Title: APZ42_022407 DOMON domain-containing protein in Daphnia magna

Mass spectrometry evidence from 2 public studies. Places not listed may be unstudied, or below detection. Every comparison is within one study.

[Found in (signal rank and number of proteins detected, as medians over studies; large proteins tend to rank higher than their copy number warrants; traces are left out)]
gut [rank 180 of 5000 (1 study)]
whole body [rank 190 of 4400 (1 study)]
whole organism [rank 470 of 2300 (1 study)]